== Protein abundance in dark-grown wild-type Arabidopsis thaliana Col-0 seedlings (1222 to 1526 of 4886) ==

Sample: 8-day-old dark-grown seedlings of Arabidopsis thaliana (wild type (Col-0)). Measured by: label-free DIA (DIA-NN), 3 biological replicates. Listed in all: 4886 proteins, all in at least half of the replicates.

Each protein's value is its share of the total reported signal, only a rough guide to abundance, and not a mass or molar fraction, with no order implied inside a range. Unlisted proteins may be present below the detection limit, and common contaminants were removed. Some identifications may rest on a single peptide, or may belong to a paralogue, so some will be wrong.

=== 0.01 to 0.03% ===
Butanoate--CoA ligase AAE1 (AAE1); Probable acyl-activating enzyme 5, peroxisomal (AAE5); Acetate/butyrate--CoA ligase AAE7, peroxisomal (AAE7); Aldehyde oxidase 4 (AAO4/AAO2/AAO3); ABC transporter B family member 4 (ABCB4/ABCB2/ABCB11/…); ABC transporter F family member 1 (ABCF1); ABC transporter F family member 3 (ABCF3); ABC transporter I family member 6, chloroplastic (ABCI6); Acetyl-CoA acetyltransferase 1 (ACCT1); ACT domain-containing protein ACR11 (ACR11); Acyl-coenzyme A oxidase 2, peroxisomal (ACX2); Mitochondrial adenine nucleotide transporter ADNT1 (ADNT1); ADP-ribosylation factor GTPase-activating protein AGD10 (AGD10/AGD9/AGD8); Protein argonaute 4 (AGO4); Alanine--glyoxylate aminotransferase 2 homolog 1, mitochondrial (AGT2); Anaerobic nitrite reductase AHB1 (AHB1); Bifunctional aspartokinase/homoserine dehydrogenase 2, chloroplastic (AKHSDH2/AKHSDH1); Probable phospholipid-transporting ATPase 11 (ALA11/ALA3); Acetolactate synthase, chloroplastic (ALS); AMP deaminase (AMPD); Alpha-amylase 3, chloroplastic (AMY3); Annexin D3 (ANN3); AP-1 complex subunit mu-2 (AP1M2/AP1M1); AP-2 complex subunit mu (AP2M); Aspartyl protease family protein 2 (APF2).
L-ascorbate peroxidase S, chloroplastic/mitochondrial (APXS/APXT/PER15); L-arabinokinase (ARA1); Acireductone dioxygenase 2 (ARD2/ARD3); Amidophosphoribosyltransferase 1, chloroplastic (ASE1/ASE2/ASE3); Protein ASPARTIC PROTEASE IN GUARD CELL 1 (ASPG1); Uncharacterized protein At1g03900 (At1g03900); Lactoylglutathione lyase (At1g08110); mRNA-decapping enzyme-like protein (At1g08370); Uncharacterized membrane protein At1g16860 (At1g16860); Transmembrane emp24 domain-containing protein p24delta5 (At1g21900); Polypyrimidine tract-binding protein homolog 3 (At1g43190); ATP synthase subunit epsilon, mitochondrial (At1g51650); Lectin-like protein At1g53070 (At1g53070); Dormancy-associated protein homolog 3 (At1g56220); Carboxyvinyl-carboxyphosphonate phosphorylmutase, chloroplastic (At1g77060); 1-aminocyclopropane-1-carboxylate oxidase 5 (At1g77330); NADH dehydrogenase [ubiquinone] iron-sulfur protein 8-A, mitochondrial (At1g79010/At1g16700); Pentatricopeptide repeat-containing protein At1g80270, mitochondrial (At1g80270/At1g15480); Methylthioribose-1-phosphate isomerase (At2g05830); Damage-control phosphatase At2g17340 (At2g17340); Zinc finger CCCH domain-containing protein 21 (At2g20280); Signal peptidase complex subunit 1 (At2g22425); Uricase (At2g26230); Probable protein phosphatase 2C 28 (At2g34740); Signal peptidase complex subunit 2 (At2g39960).
Thylakoid lumenal 15 kDa protein 1, chloroplastic (At2g44920); PITH domain-containing protein At3g04780 (At3g04780); NADH dehydrogenase [ubiquinone] 1 alpha subcomplex subunit 1 (At3g08610); Coatomer subunit zeta-2 (At3g09800/At4g08520); Thioredoxin M4, chloroplastic (At3g15360); Probable inactive nicotinamidase At3g16190 (At3g16190); Cystathionine beta-lyase, chloroplastic (At3g57050); Endoglucanase 17 (At4g02290/CEL1/CEL2/…); 3-hydroxyisobutyryl-CoA hydrolase-like protein 3, mitochondrial (At4g13360); Inosine triphosphate pyrophosphatase (At4g13720); Probable methyltransferase PMT14 (At4g18030/ERD3/At1g31850); Defensin-like protein 95 (At4g22235); Phenylalanine--tRNA ligase alpha subunit, cytoplasmic (At4g39280); Protein LURP-one-related 15 (At5g01750); Argininosuccinate lyase, chloroplastic (At5g10920); Uncharacterized GPI-anchored protein At5g19230 (At5g19230); Uncharacterized GPI-anchored protein At5g19250 (At5g19250); Cysteine--tRNA ligase 2, cytoplasmic (At5g38830/SYCO); Probable disease resistance protein At5g45510 (At5g45510); Probable pectate lyase 20 (At5g48900/At5g63180/At4g24780/…); GDSL esterase/lipase At5g62930 (At5g62930); GTPase ERA-like, chloroplastic (At5g66470); Splicing factor SF3a60 homolog (ATO); NADPH--cytochrome P450 reductase 1 (ATR1/ATR2); Pyrophosphate-energized membrane proton pump 2 (AVPL1).
Beta carbonic anhydrase 5, chloroplastic (BCA5); Beta-glucosidase 15 (BGLU15/BGLU25/BGLU42/…); Auxin transport protein BIG (BIG); Brefeldin A-inhibited guanine nucleotide-exchange protein 5 (BIG5); Protein BOLA4, chloroplastic/mitochondrial (BOLA4); Binding partner of ACD11 1 (BPA1); DExH-box ATP-dependent RNA helicase DExH13 (BRR2B/BRR2C/BRR2A); Protein BUNDLE SHEATH DEFECTIVE 2, chloroplastic (BSD2); Cullin-associated NEDD8-dissociated protein 1 (CAND1); Cycloartenol synthase (CAS1); Cathepsin B-like protease 2 (CATHB2); NADH-cytochrome b5 reductase-like protein (CBR2); CBS domain-containing protein CBSX1, chloroplastic (CBSX1); Cytidine deaminase 1 (CDA1); Cell division cycle 5-like protein (CDC5); Cystathionine gamma-synthase 1, chloroplastic (CGS1); NADH dehydrogenase [ubiquinone] 1 beta subcomplex subunit 9 (CIB22); Thioredoxin-like protein CITRX, chloroplastic (CITRX); Chloride channel protein CLC-a (CLC-A/CLC-B); Chloride channel protein CLC-c (CLC-C); ATP-dependent Clp protease proteolytic subunit 3, chloroplastic (CLPP3); ATP-dependent Clp protease proteolytic subunit-related protein 2, chloroplastic (CLPR2); Calmodulin-like protein 12 (CML12); Probable calcium-binding protein CML50 (CML50); Conserved oligomeric Golgi complex subunit 1 (COG1).
Conserved oligomeric Golgi complex subunit 7 (COG7); Conserved oligomeric Golgi complex subunit 8 (COG8); Cytochrome c oxidase subunit 6a, mitochondrial (COX6A); N-carbamoylputrescine amidase (CPA); 12S seed storage protein CRD (CRD); Calreticulin-3 (CRT3); Citrate synthase 2, peroxisomal (CSY2/CSY3); Cullin-1 (CUL1); Sterol 14-demethylase (CYP51G1); Allene oxide synthase, chloroplastic (CYP74A); Carotene epsilon-monooxygenase, chloroplastic (CYP97C1); D-amino-acid transaminase, chloroplastic (DAAT); 4-hydroxy-tetrahydrodipicolinate reductase 1, chloroplastic (DAPB1/DAPB2); Bifunctional D-cysteine desulfhydrase/1-aminocyclopropane-1-carboxylate deaminase, mitochondrial (DCD); Protein decapping 5 (DCP5); Protease Do-like 2, chloroplastic (DEGP2); Dicarboxylate transporter 1, chloroplastic (DIT1); 4-alpha-glucanotransferase DPE2 (DPE2); Developmentally-regulated G-protein 1 (DRG1); DNA damage-repair/toleration protein DRT100 (DRT100); DNA damage-repair/toleration protein DRT102 (DRT102); Deoxyuridine 5'-triphosphate nucleotidohydrolase (DUT); Probable rRNA-processing protein EBP2 homolog (EBP2); Elongation factor Ts, mitochondrial (EFTS); Probable zinc metalloprotease EGY2, chloroplastic (EGY2).
Eukaryotic translation initiation factor isoform 4E (EIF(ISO)4E); Eukaryotic translation initiation factor 4G (EIF4G); Ethylene-insensitive protein 2 (EIN2); Glutathione reductase, chloroplastic (EMB2360); Threonine--tRNA ligase, chloroplastic/mitochondrial 2 (EMB2761); Bifunctional 3-dehydroquinate dehydratase/shikimate dehydrogenase, chloroplastic (EMB3004); Early nodulin-like protein 14 (ENODL14); Clathrin interactor EPSIN 1 (EPSIN1); DnaJ protein ERDJ2A (ERDJ2A); Stearoyl-[acyl-carrier-protein] 9-desaturase 7, chloroplastic (FAB2/S-ACP-DES6/S-ACP-DES1/…); CAAX prenyl protease 1 homolog (FACE1); Fatty acyl-CoA reductase 1 (FAR1); Protein FATTY ACID EXPORT 1, chloroplastic (FAX1); GEM-like protein 1 (FIP1); Bifunctional protein FolD 4, chloroplastic (FOLD4); Phytochrome-associated serine/threonine-protein phosphatase 3 (FYPP3/FYPP1); Glutamyl-tRNA(Gln) amidotransferase subunit A, chloroplastic/mitochondrial (GATA); Glutamyl-tRNA(Gln) amidotransferase subunit C, chloroplastic/mitochondrial (GATC); ATPase GET3A (GET3A); Glycolipid transfer protein 1 (GLTP1); D-glycerate 3-kinase, chloroplastic (GLYK); Monothiol glutaredoxin-S12, chloroplastic (GRXS12); Monothiol glutaredoxin-S17 (GRXS17); Glutathione S-transferase U1 (GSTU1); Glutathione S-transferase Z1 (GSTZ1).
DNA gyrase subunit A, chloroplastic/mitochondrial (GYRA); Histone acetyltransferase type B catalytic subunit (HAG2); Protein HEAT INTOLERANT 4 (HIT4); High mobility group B protein 4 (HMGB4); Heme oxygenase 1, chloroplastic (HO1); Glycerate dehydrogenase HPR, peroxisomal (HPR); Glyoxylate/hydroxypyruvate reductase A HPR2 (HPR2); Heat shock factor-binding protein (HSBP); Homogentisate solanesyltransferase, chloroplastic (HST); Protein phosphatase inhibitor 2 (I-2); Probable beta-1,4-xylosyltransferase IRX10L (IRX10L); 2-C-methyl-D-erythritol 4-phosphate cytidylyltransferase, chloroplastic (ISPD); 4-hydroxy-3-methylbut-2-enyl diphosphate reductase, chloroplastic (ISPH); 3-oxoacyl-[acyl-carrier-protein] synthase II, chloroplastic (KAS2); K(+) efflux antiporter 2, chloroplastic (KEA2/KEA1); Endoglucanase 25 (KOR); Laccase-3 (LAC3); Long chain acyl-CoA synthetase 9, chloroplastic (LACS9/LACS8); Late embryogenesis abundant protein 7 (LEA7); Leucine aminopeptidase (LKHA4); Alpha-aminoadipic semialdehyde synthase (LKR/SDH); GPI-anchored protein LLG1 (LLG1); Cytokinin riboside 5'-monophosphate phosphoribohydrolase LOG8 (LOG8); Linoleate 9S-lipoxygenase 1 (LOX1/LOX5); Sm-like protein LSM2 (LSM2).
Sm-like protein LSM4 (LSM4); Dihydrolipoyllysine-residue acetyltransferase component 1 of pyruvate dehydrogenase complex, mitochondrial (LTA3); GDSL esterase/lipase LTL1 (LTL1); LysM domain-containing GPI-anchored protein 2 (LYM2); Methionine aminopeptidase 2B (MAP2B/MAP2A); Methylcrotonoyl-CoA carboxylase beta chain, mitochondrial (MCCB); Monodehydroascorbate reductase 3 (MDAR3); MAR-binding filament-like protein 1 (MFP1); Mitochondrial Rho GTPase 1 (MIRO1); MLP-like protein 329 (MLP329/MLP328); Protein MOR1 (MOR1); Multiple organellar RNA editing factor 2, chloroplastic (MORF2/MORF6/MORF5); Protein MODIFIER OF SNC1 11 (MOS11); Mitochondrial pyruvate carrier 1 (MPC1); MA3 DOMAIN-CONTAINING TRANSLATION REGULATORY FACTOR 3 (MRF3/MRF1); Superoxide dismutase [Mn] 2, mitochondrial (MSD2); 5'-methylthioadenosine nucleosidase (MTN1); UDP-N-acetylmuramoyl-L-alanyl-D-glutamate--2,6-diaminopimelate ligase MurE homolog, chloroplastic (MURE); Inactive GDSL esterase/lipase-like protein 25 (MVP1); NADH-ubiquinone oxidoreductase chain 4 (ND4); Cysteine desulfurase 1, chloroplastic (NFS2); Nicotinamidase 3 (NIC3); NADPH-dependent thioredoxin reductase 3 (NTRC); Nuclear pore complex protein NUP50A (NUP50A); Outer envelope pore protein 24B, chloroplastic (OEP24B).
OVARIAN TUMOR DOMAIN-containing deubiquitinating enzyme 5 (OTU5); Methionine--tRNA ligase, chloroplastic/mitochondrial (OVA1); Isoleucine--tRNA ligase, chloroplastic/mitochondrial (OVA2); Glutamate--tRNA ligase, chloroplastic/mitochondrial (OVA3); Glutamine--tRNA ligase, cytoplasmic (OVA9); Prolyl 4-hydroxylase 5 (P4H5); Delta-1-pyrroline-5-carboxylate synthase A (P5CSA/P5CSB); Pentatricopeptide repeat-containing protein At4g16390, chloroplastic (P67); Pectin acetylesterase 10 (PAE10/PAE12); Probable plastid-lipid-associated protein 13, chloroplastic (PAP13); Probable plastid-lipid-associated protein 2, chloroplastic (PAP2/PAP1/PAP9); Serine/threonine-protein phosphatase 5 (PAPP5); Bifunctional aspartate aminotransferase and glutamate/aspartate-prephenate aminotransferase (PAT); Proliferating cellular nuclear antigen 1 (PCNA/PCNA2); Protein PLANT CADMIUM RESISTANCE 2 (PCR2); Protein disulfide-isomerase 5-2 (PDIL5-2); 15-cis-phytoene desaturase, chloroplastic/chromoplastic (PDS); 1-Cys peroxiredoxin PER1 (PER1/PER3/PER64/…); Peroxidase 42 (PER42); Prefoldin subunit 3 (PFD3); Protein PHOX1 (PHOX1/PHOX4/PHOX3); Proline iminopeptidase (PIP); Plant intracellular Ras-group-related LRR protein 9 (PIRL9); Pyridoxal kinase (PK); Phosphoinositide phospholipase C 2 (PLC2/PLC7).
Phenolic glucoside malonyltransferase 1 (PMAT1); Pectinesterase inhibitor 9 (PMEI9); Polyribonucleotide nucleotidyltransferase 1, chloroplastic (PNP1); PsbP domain-containing protein 5, chloroplastic (PPD5); Pyruvate, phosphate dikinase 1, chloroplastic (PPDK); Protoporphyrinogen oxidase 2, chloroplastic/mitochondrial (PPOX2); Probable protein arginine N-methyltransferase 1.2 (PRMT12/PRMT11); Pre-mRNA-processing-splicing factor 8A (PRP8A); Photosystem I reaction center subunit IV B, chloroplastic (PSAE2/PSAE1); Glucosidase 2 subunit beta (PSL4); Protein PLASTID TRANSCRIPTIONALLY ACTIVE 12, chloroplastic (PTAC12); Phosphoribosylformylglycinamidine cyclo-ligase, chloroplastic (PUR5); Vesicle-associated protein 1-2 (PVA12); Probable peroxygenase 4 (PXG4/PXG5); Abscisic acid receptor PYR1 (PYR1); Aspartate carbamoyltransferase, chloroplastic (PYRB); Protein QUIRKY (QKY); Nicotinate-nucleotide pyrophosphorylase [carboxylating], chloroplastic (QPT); Probable pectin methyltransferase QUA3 (QUA3); Dehydrin Rab18 (RAB18); DNA repair RAD52-like protein 2, chloroplastic (RAD52-2); Rubisco accumulation factor 1.2, chloroplastic (RAF1.2); RAN GTPase-activating protein 1 (RANGAP1/RANGAP2); Polyadenylate-binding protein RBP47A (RBP47A/RBP47B/RBP47C/…); RING-box protein 1a (RBX1A).
Protein REDUCED CHLOROPLAST COVERAGE 2 (REC2); Probable UDP-arabinopyranose mutase 5 (RGP5/RGP2/RGP4/…); DEAD-box ATP-dependent RNA helicase 8 (RH8/RH6/RH12); Bifunctional riboflavin biosynthesis protein RIBA 1, chloroplastic (RIBA1/RIBA2/RIBA3); U1 small nuclear ribonucleoprotein 70 kDa (RNU1); Large ribosomal subunit protein eL21z/eL21y (RPL21A); Large ribosomal subunit protein bL33c (rpl33); Large ribosomal subunit protein eL39z/eL39x (RPL39A); DNA-directed RNA polymerase subunit beta (rpoB); DNA-directed RNA polymerase subunit beta' (rpoC1); DNA-directed RNA polymerase subunit beta'' (rpoC2); Small ribosomal subunit protein uS12cz (rps12-A); Serine/arginine-rich splicing factor RS31 (RS31/RS40/RS41); Reticulon-like protein B5 (RTNLB5/RTNLB6); Glycine-rich RNA-binding protein RZ1A (RZ1A); 1,4-alpha-glucan-branching enzyme 2-1, chloroplastic/amyloplastic (SBE2.1/SBE2.2); Secretory carrier-associated membrane protein 4 (SCAMP4); Stromal cell-derived factor 2-like protein (SDF2); Short-chain dehydrogenase reductase 4 (SDR4/SDR3a/SDR3c); Short-chain dehydrogenase/reductase SDRA (SDRA); 25.3 kDa vesicle transport protein SEC22-1 (SEC221); Exocyst complex component SEC5B (SEC5B/SEC5A); F-box protein SKIP31 (SKIP31); Sucrose nonfermenting 4-like protein (SNF4); Inactive squalene synthase 2 (SQS2/SQS1).
Serine/threonine-protein kinase SRK2A (SRK2A/SRK2G/SRK2B/…); Signal recognition particle 14 kDa protein (SRP14); Signal recognition particle 19 kDa protein (SRP19); Signal recognition particle 9 kDa protein (SRP9); Starch synthase 1, chloroplastic/amyloplastic (SS1); Protein STRICTOSIDINE SYNTHASE-LIKE 9 (SSL9); SEC12-like protein 2 (STL2P); Rhodanese-like domain-containing protein 9, chloroplastic (STR9); Serine/threonine-protein kinase STY46 (STY46/STY8/STY17); SufE-like protein 1, chloroplastic/mitochondrial (SUFE1); Syntaxin-23 (SYP23/SYP22); Synaptotagmin-4 (SYT4/SYT5); Sec-independent protein translocase protein TATC, chloroplastic (TATC); Eukaryotic translation initiation factor 3 subunit D (TIF3D1); Eukaryotic translation initiation factor 3 subunit K (TIF3K1); Mitochondrial import inner membrane translocase subunit TIM22-3 (TIM22-3/TIM22-2); Thylakoid lumenal 17.4 kDa protein, chloroplastic (TL17); TOM1-like protein 1 (TOL1); Tobamovirus multiplication protein 2A (TOM2A); Alpha,alpha-trehalose-phosphate synthase [UDP-forming] 6 (TPS6/TPS7); Multifunctional methyltransferase subunit TRM112 homolog A (TRM112A); Ureidoglycolate hydrolase (UAH); Ubiquitin-like protein 5 (UBL5); Ubiquitin carboxyl-terminal hydrolase 7 (UBP7/UBP6); UDP-glucose 4-epimerase 4 (UGE4).
Uracil phosphoribosyltransferase, chloroplastic (UPP); Vesicle-associated membrane protein 711 (VAMP711); COMPASS-like H3K4 histone methylase component WDR5A (WDR5A); Protein EXPORTIN 1B (XPO1B/XPO1); VAMP-like protein YKT61 (YKT61).